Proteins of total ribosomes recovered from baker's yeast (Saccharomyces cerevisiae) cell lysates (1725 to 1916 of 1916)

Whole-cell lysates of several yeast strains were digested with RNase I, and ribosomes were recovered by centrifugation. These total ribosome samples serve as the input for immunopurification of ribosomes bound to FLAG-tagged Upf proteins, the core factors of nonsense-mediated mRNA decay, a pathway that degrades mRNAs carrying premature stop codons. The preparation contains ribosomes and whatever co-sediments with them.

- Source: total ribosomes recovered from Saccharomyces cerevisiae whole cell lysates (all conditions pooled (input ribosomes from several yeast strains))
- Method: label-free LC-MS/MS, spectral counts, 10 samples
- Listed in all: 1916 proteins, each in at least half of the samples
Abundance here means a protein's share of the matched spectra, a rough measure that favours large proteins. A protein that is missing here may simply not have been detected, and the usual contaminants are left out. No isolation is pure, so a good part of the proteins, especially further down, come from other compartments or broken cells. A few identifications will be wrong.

| gene | description | amount (ppm) | detected in | known location |
| --- | --- | --- | --- | --- |
| VNX1 | Low affinity vacuolar monovalent cation/H(+) antiporter | 28 | 6/10 | vacuole |
| UBP13 | Ubiquitin carboxyl-terminal hydrolase 13 | 28 | 9/10 |  |
| APM1 | AP-1 complex subunit mu-1-I | 27 | 7/10 | cytoplasmic vesicle and clathrin-coated vesicle membrane |
| PSG1 | PMA1 stabilization in the Golgi protein 1 | 27 | 9/10 | Golgi and cytoplasmic vesicle |
| PAP1 | Poly(A) polymerase | 27 | 7/10 | nucleus |
| VID30 | GID complex subunit 1 | 27 | 7/10 | nucleus and cytoplasm |
| ECM16 | Probable ATP-dependent RNA helicase DHR1 | 27 | 7/10 | nucleus and nucleolus |
| RFA1 | Replication factor A protein 1 | 27 | 8/10 | nucleus |
| MRI1 | Methylthioribose-1-phosphate isomerase | 27 | 8/10 | cytoplasm and nucleus |
| PRI2 | DNA primase large subunit | 27 | 9/10 |  |
| NCS6 | Cytoplasmic tRNA 2-thiolation protein 1 | 27 | 7/10 | cytoplasm and mitochondrion |
| CBP4 | Assembly factor CBP4 | 27 | 8/10 | mitochondrion |
| RRP43 | Exosome complex component RRP43 | 27 | 7/10 | cytoplasm and nucleus |
| FAL1 | ATP-dependent RNA helicase FAL1 | 27 | 8/10 | nucleus and nucleolus |
| UFE1 | Syntaxin UFE1 | 26 | 7/10 | endoplasmic reticulum |
| GCS1 | ADP-ribosylation factor GTPase-activating protein GCS1 | 26 | 6/10 | cytoplasm and mitochondrion |
| OYE2 | NADPH dehydrogenase 2 | 26 | 7/10 | cytoplasm and nucleus |
| FTH1 | Iron transporter FTH1 | 26 | 8/10 | vacuole |
| THO2 | THO complex subunit 2 | 26 | 5/10 | nucleus |
| TRM10 | tRNA (guanine(9)-N1)-methyltransferase | 26 | 7/10 | cytoplasm and nucleus |
| YBR238C | RNA-binding protein RMD9-like, mitochondrial | 26 | 8/10 | mitochondrion |
| AIM19 | Altered inheritance of mitochondria protein 19, mitochondrial | 26 | 8/10 | mitochondrion |
| RTT106 | Histone chaperone RTT106 | 26 | 6/10 | nucleus and chromosome |
| YJR015W | Uncharacterized endoplasmic reticulum membrane protein YJR015W | 26 | 5/10 | endoplasmic reticulum |
| ADH3 | Alcohol dehydrogenase 3, mitochondrial | 25 | 8/10 | mitochondrion |
| LAM6 | Membrane-anchored lipid-binding protein LAM6 | 25 | 6/10 | endoplasmic reticulum |
| MTC2 | Maintenance of telomere capping protein 2 | 25 | 7/10 |  |
| KOG1 | Target of rapamycin complex 1 subunit KOG1 | 25 | 6/10 | cell membrane and vacuole |
| RDS3 | Pre-mRNA-splicing factor RDS3 | 25 | 7/10 | nucleus |
| PEX19 | Peroxisomal membrane protein import receptor PEX19 | 25 | 7/10 | cytoplasm and peroxisome |
| DID2 | Vacuolar protein-sorting-associated protein 46 | 25 | 6/10 | endosome membrane and endomembrane system |
| SNL1 | HSP70 co-chaperone SNL1 | 25 | 7/10 | endoplasmic reticulum and nucleus |
| PRE4 | Proteasome subunit beta type-7 | 25 | 7/10 | cytoplasm and nucleus |
| REE1 | Regulation of enolase protein 1 | 25 | 5/10 | cytoplasm |
| LDB7 | Chromatin structure-remodeling complex protein RSC14 | 25 | 7/10 | nucleus |
| RRN9 | RNA polymerase I-specific transcription initiation factor RRN9 | 25 | 7/10 | nucleus and nucleolus |
| RBS1 | RNA-binding suppressor of PAS kinase protein 1 | 25 | 6/10 | cytoplasm |
| YCS4 | Condensin complex subunit 1 | 25 | 8/10 | nucleus and chromosome |
| PAT1 | Deadenylation-dependent mRNA-decapping factor PAT1 | 25 | 7/10 | cytoplasm and nucleus |
| SKG1 | Suppressor of lethality of KEX2 GAS1 double null mutant protein 1 | 25 | 6/10 | cell membrane and bud membrane |
| DGA1 | Diacylglycerol O-acyltransferase 1 | 24 | 6/10 | lipid droplet and endoplasmic reticulum |
| EMC4 | ER membrane protein complex subunit 4 | 24 | 6/10 | endoplasmic reticulum |
| FIS1 | Mitochondrial fission 1 protein | 24 | 7/10 | mitochondrion |
| RUB1 | NEDD8-like protein RUB1 | 24 | 6/10 |  |
| OST6 | Dolichyl-diphosphooligosaccharide--protein glycosyltransferase subunit OST6 | 24 | 6/10 | endoplasmic reticulum |
| NNF2 | Protein NNF2 | 24 | 6/10 | endoplasmic reticulum |
| SPP1 | COMPASS component SPP1 | 24 | 6/10 | nucleus |
| HIR1 | Protein HIR1 | 24 | 8/10 | nucleus and chromosome |
| ARP1 | Centractin | 24 | 6/10 | cytoplasm and cytoskeleton |
| ATG19 | Autophagy-related protein 19 | 24 | 5/10 | preautophagosomal structure membrane |
| URA8 | CTP synthase 2 | 24 | 7/10 | cytoplasm |
| PEX1 | Peroxisomal ATPase PEX1 | 23 | 7/10 | cytoplasm and cytosol |
| MCP2 | ABC1 family protein MCP2 | 23 | 7/10 | mitochondrion |
| TRZ1 | Ribonuclease Z | 23 | 7/10 | cytoplasm and nucleus |
| TPO3 | Polyamine transporter 3 | 23 | 7/10 | cell membrane |
| HAL9 | Halotolerance protein 9 | 23 | 8/10 | cytoplasm and nucleus |
| TNA1 | High-affinity nicotinic acid transporter | 23 | 8/10 | membrane |
| YIL161W | Uncharacterized protein YIL161W | 23 | 6/10 |  |
| VPS53 | Vacuolar protein sorting-associated protein 53 | 23 | 5/10 | Golgi and endosome membrane |
| SUM1 | Suppressor of mar1-1 protein | 23 | 6/10 | nucleus |
| GDA1 | Guanosine-diphosphatase | 22 | 6/10 | Golgi |
| VPS54 | Vacuolar protein sorting-associated protein 54 | 22 | 7/10 | Golgi and endosome membrane |
| MAG2 | E3 ubiquitin-protein ligase MAG2 | 22 | 6/10 | cytoplasm |
| GCN2 | eIF-2-alpha kinase GCN2 | 22 | 8/10 | cytoplasm |
| YEA6 | Mitochondrial nicotinamide adenine dinucleotide transporter 2 | 22 | 5/10 | mitochondrion |
| CGR1 | rRNA-processing protein CGR1 | 22 | 6/10 | nucleus and nucleolus |
| VTH1/VTH2/YNR065C | VPS10 homolog 1 | 22 | 7/10 | Golgi and endosome membrane |
| COG5 | Conserved oligomeric Golgi complex subunit 5 | 22 | 7/10 | Golgi |
| MPD2 | Protein disulfide isomerase MPD2 | 22 | 5/10 | endoplasmic reticulum |
| TAF2 | Transcription initiation factor TFIID subunit 2 | 22 | 8/10 | nucleus |
| YOP1 | Protein YOP1 | 22 | 7/10 | endoplasmic reticulum and Golgi |
| MNP1 | Large ribosomal subunit protein bL12m | 21 | 5/10 | mitochondrion |
| AKR1 | Palmitoyltransferase AKR1 | 21 | 5/10 | early endosome membrane and Golgi |
| SEC16 | COPII coat assembly protein SEC16 | 21 | 6/10 | endoplasmic reticulum |
| MCM16 | Inner kinetochore subunit MCM16 | 21 | 6/10 | nucleus and chromosome |
| CLF1 | Pre-mRNA-splicing factor CLF1 | 21 | 5/10 | nucleus |
| PRP42 | U1 small nuclear ribonucleoprotein component PRP42 | 21 | 7/10 | nucleus |
| MRS4 | Mitochondrial RNA-splicing protein MRS4 | 21 | 6/10 | mitochondrion |
| RRP45 | Exosome complex component RRP45 | 21 | 8/10 | cytoplasm and nucleus |
| HSP104 | Heat shock protein 104 | 21 | 6/10 | cytoplasm and nucleus |
| MNN2 | Alpha-1,2-mannosyltransferase MNN2 | 21 | 7/10 | Golgi |
| PRB1 | Cerevisin | 21 | 6/10 | vacuole |
| TY1A-BL | Transposon Ty1-BL Gag polyprotein | 21 | 6/10 | cytoplasm |
| ISW2 | ISWI chromatin-remodeling complex ATPase ISW2 | 21 | 6/10 | nucleus |
| CDC24 | Cell division control protein 24 | 20 | 7/10 |  |
| OCA4 | Protein OCA4 | 20 | 6/10 |  |
| BIO2 | Biotin synthase, mitochondrial | 20 | 6/10 | mitochondrion |
| MDM1 | Structural protein MDM1 | 20 | 7/10 | cytoplasm |
| CAF130 | Protein CAF130 | 20 | 8/10 | cytoplasm and nucleus |
| MVP1 | Sorting nexin MVP1 | 20 | 6/10 | cytoplasm and endosome membrane |
| CWC22 | Pre-mRNA-splicing factor CWC22 | 20 | 6/10 | cytoplasm and nucleus |
| YAT2 | Carnitine O-acetyltransferase YAT2 | 20 | 5/10 | cytoplasm |
| FAB1 | 1-phosphatidylinositol 3-phosphate 5-kinase FAB1 | 20 | 7/10 | vacuole and endosome membrane |
| RAD16 | DNA repair protein RAD16 | 20 | 5/10 | nucleus |
| PKH3 | Serine/threonine-protein kinase PKH3 | 20 | 6/10 |  |
| SWC4 | SWR1-complex protein 4 | 19 | 6/10 | nucleus |
| CDC15 | Cell division control protein 15 | 19 | 8/10 | cytoplasm and cytoskeleton |
| PXR1 | Protein PXR1 | 19 | 5/10 | nucleus and nucleolus |
| YLL032C | KH domain-containing protein YLL032C | 19 | 6/10 | cytoplasm |
| TY2B-DR2/TY2B-GR1 | Transposon Ty2-DR2 Gag-Pol polyprotein | 19 | 5/10 | cytoplasm and nucleus |
| GAS3 | Probable 1,3-beta-glucanosyltransferase GAS3 | 19 | 6/10 | secreted and cell wall |
| ELP4 | Elongator complex protein 4 | 19 | 6/10 | cytoplasm and nucleus |
| SPP41 | Protein SPP41 | 19 | 7/10 | nucleus |
| TIM17 | Mitochondrial import inner membrane translocase subunit TIM17 | 19 | 6/10 | mitochondrion |
| DET1 | Broad-range acid phosphatase DET1 | 19 | 6/10 | cytoplasm and nucleus |
| HAT2 | Histone acetyltransferase type B subunit 2 | 19 | 5/10 | cytoplasm and nucleus |
| BRL1 | Nucleus export protein BRL1 | 19 | 6/10 | nucleus |
| VPS16 | Vacuolar protein sorting-associated protein 16 | 18 | 5/10 | cytoplasm and vacuole |
| MTG1 | Mitochondrial GTPase 1 | 18 | 6/10 | mitochondrion |
| ELG1 | Telomere length regulation protein ELG1 | 18 | 5/10 | nucleus and chromosome |
| BRF1 | Transcription factor IIIB 70 kDa subunit | 18 | 6/10 | nucleus |
| PPH21/PPH22 | Serine/threonine-protein phosphatase PP2A-1 catalytic subunit | 18 | 5/10 |  |
| IES1 | Ino eighty subunit 1 | 18 | 6/10 | nucleus |
| COG2 | Conserved oligomeric Golgi complex subunit 2 | 18 | 6/10 | Golgi |
| YCK1 | Casein kinase I homolog 1 | 18 | 5/10 | cell membrane and mitochondrion |
| CSF1 | Protein CSF1 | 18 | 5/10 | cell membrane and endoplasmic reticulum |
| YBR255C-A | Uncharacterized protein YBR255C-A | 18 | 6/10 | membrane |
| PRP22 | Pre-mRNA-splicing factor ATP-dependent RNA helicase PRP22 | 18 | 5/10 | nucleus |
| IMP2' | Sugar utilization regulatory protein IMP2 | 17 | 7/10 |  |
| BMH2 | Protein BMH2 | 17 | 5/10 | cytoplasm and nucleus |
| GCN5 | Histone acetyltransferase GCN5 | 17 | 6/10 | nucleus and cytoplasm |
| STE6 | Alpha-factor-transporting ATPase | 17 | 6/10 | membrane |
| IMD2/IMD3 | Inosine-5'-monophosphate dehydrogenase 2 | 17 | 6/10 | cytoplasm |
| PEX30 | Peroxisomal membrane protein PEX30 | 17 | 6/10 | peroxisome |
| CRT10 | Protein CRT10 | 17 | 6/10 |  |
| TRR1 | Thioredoxin reductase 1 | 16 | 6/10 | cytoplasm and mitochondrion |
| VMA3 | V-type proton ATPase subunit c | 16 | 5/10 | vacuole |
| TRM2 | tRNA (uracil(54)-C(5))-methyltransferase | 16 | 7/10 |  |
| ADR1 | Regulatory protein ADR1 | 16 | 6/10 | nucleus |
| NOP10 | H/ACA ribonucleoprotein complex subunit NOP10 | 16 | 5/10 | nucleus and nucleolus |
| PTC5 | [Pyruvate dehydrogenase [acetyl-transferring]]-phosphatase 1, mitochondrial | 16 | 5/10 | mitochondrion |
| YIP3 | Prenylated Rab acceptor 1 | 16 | 5/10 | Golgi and peroxisome |
| SNU56 | 56 kDa U1 small nuclear ribonucleoprotein component | 16 | 7/10 | nucleus |
| TUB4 | Tubulin gamma chain | 16 | 5/10 | cytoplasm and cytoskeleton |
| HPC2 | Histone promoter control protein 2 | 16 | 6/10 | nucleus and chromosome |
| MRPL27 | Large ribosomal subunit protein mL41 | 16 | 5/10 | mitochondrion |
| GTR2 | GTP-binding protein GTR2 | 16 | 6/10 | vacuole |
| ALG6 | Dolichyl pyrophosphate Man9GlcNAc2 alpha-1,3-glucosyltransferase | 16 | 6/10 | endoplasmic reticulum |
| MOB1 | DBF2 kinase activator protein MOB1 | 16 | 6/10 | cytoplasm and nucleus |
| ETR1 | Enoyl-[acyl-carrier-protein] reductase, mitochondrial | 15 | 6/10 | mitochondrion |
| RGT1 | Glucose transport transcription regulator RGT1 | 15 | 6/10 | nucleus and cytoplasm |
| PRP4 | U4/U6 small nuclear ribonucleoprotein PRP4 | 15 | 6/10 | nucleus |
| SUR2 | Sphingolipid C4-hydroxylase SUR2 | 15 | 5/10 | endoplasmic reticulum |
| CHK1 | Serine/threonine-protein kinase CHK1 | 15 | 5/10 | nucleus |
| MRP17 | Small ribosomal subunit protein bS6m | 15 | 5/10 | mitochondrion |
| TFC4 | Transcription factor tau 131 kDa subunit | 15 | 5/10 | nucleus |
| MTC1 | Maintenance of telomere capping protein 1 | 15 | 5/10 | cytoplasm and cytoplasmic vesicle |
| SET1 | Histone-lysine N-methyltransferase, H3 lysine-4 specific | 14 | 5/10 | nucleus and chromosome |
| IML1 | Vacuolar membrane-associated protein IML1 | 14 | 5/10 | vacuole |
| TGL4 | Triacylglycerol lipase 4 | 14 | 5/10 | lipid droplet |
| YDL144C | Uncharacterized protein YDL144C | 14 | 5/10 | cytoplasm and nucleus |
| TY1A-ML1 | Transposon Ty1-ML1 Gag polyprotein | 14 | 6/10 | cytoplasm |
| NMD2 | Nonsense-mediated mRNA decay protein 2 | 14 | 6/10 | cytoplasm |
| GPI15 | Phosphatidylinositol N-acetylglucosaminyltransferase subunit GPI15 | 14 | 5/10 | membrane |
| TY1A-MR1 | Transposon Ty1-MR1 Gag polyprotein | 14 | 6/10 | cytoplasm |
| COX12 | Cytochrome c oxidase subunit 12, mitochondrial | 14 | 6/10 | mitochondrion |
| RRT14 | Regulator of rDNA transcription protein 14 | 14 | 5/10 | nucleus and nucleolus |
| TY1B-GR3 | Transposon Ty1-GR3 Gag-Pol polyprotein | 14 | 5/10 | cytoplasm and nucleus |
| RGD2 | Rho-GTPase-activating protein RGD2 | 14 | 5/10 |  |
| USA1 | U1 SNP1-associating protein 1 | 13 | 6/10 | endoplasmic reticulum |
| KIN28 | Serine/threonine-protein kinase KIN28 | 13 | 5/10 | nucleus |
| VAM6 | Vacuolar morphogenesis protein 6 | 13 | 6/10 | vacuole |
| TGL1 | Sterol esterase TGL1 | 13 | 5/10 | lipid droplet and membrane |
| HRK1 | Serine/threonine-protein kinase HRK1 | 13 | 6/10 | cytoplasm |
| YPK9 | Vacuolar cation-transporting ATPase YPK9 | 13 | 5/10 | vacuole |
| GOS1 | Golgi SNAP receptor complex member 1 | 13 | 6/10 | Golgi |
| STE18 | Guanine nucleotide-binding protein subunit gamma | 13 | 5/10 | membrane |
| SER33 | D-3-phosphoglycerate dehydrogenase 2 | 13 | 5/10 |  |
| NPR2 | Nitrogen permease regulator 2 | 13 | 6/10 | vacuole |
| LHP1 | La protein homolog | 13 | 6/10 | nucleus |
| NAM2 | Leucine--tRNA ligase, mitochondrial | 13 | 5/10 | mitochondrion |
| OSM1 | Fumarate reductase 2 | 12 | 5/10 | mitochondrion |
| AEP1 | ATPase expression protein 1, mitochondrial | 12 | 5/10 | mitochondrion |
| ERP3 | Protein ERP3 | 12 | 5/10 | endoplasmic reticulum |
| DOM34 | Protein DOM34 | 12 | 5/10 | cytoplasm |
| NMA1 | Nicotinamide/nicotinic acid mononucleotide adenylyltransferase 1 | 12 | 5/10 | cytoplasm and nucleus |
| YUR1 | Probable mannosyltransferase YUR1 | 12 | 6/10 | Golgi |
| SIR2 | NAD-dependent histone deacetylase SIR2 | 11 | 5/10 | nucleus and nucleolus |
| KIN2 | Serine/threonine-protein kinase KIN2 | 11 | 5/10 | cytoplasm and cell membrane |
| YCR087C-A | UPF0743 protein YCR087C-A | 10 | 5/10 | nucleus and nucleolus |
| MSC7 | Putative aldehyde dehydrogenase-like protein YHR039C | 10 | 5/10 | endoplasmic reticulum |
| ARI1 | NADPH-dependent aldehyde reductase ARI1 | 10 | 5/10 | cytoplasm and nucleus |
| SMI1 | Cell wall assembly regulator SMI1 | 9.9 | 5/10 | nucleus |
| TEA1 | TY1 enhancer activator | 9.7 | 5/10 | nucleus |
| GRX1 | Glutaredoxin-1 | 9.7 | 5/10 | cytoplasm and nucleus |
| SFK1 | Protein SFK1 | 9.6 | 5/10 | cell membrane |
| SSO2 | Protein SSO2 | 9.3 | 5/10 | membrane |
| GRC3 | Polynucleotide 5'-hydroxyl-kinase GRC3 | 9.2 | 5/10 | nucleus and nucleolus |
| ADE16 | Bifunctional purine biosynthesis protein ADE16 | 9.1 | 5/10 | cytoplasm and cytosol |
| HSP78 | Heat shock protein 78, mitochondrial | 9.1 | 5/10 | mitochondrion |
| OPT1 | Oligopeptide transporter 1 | 9.1 | 5/10 | cell membrane |
| LPL1 | Lipid droplet phospholipase 1 | 8.6 | 5/10 | lipid droplet and membrane |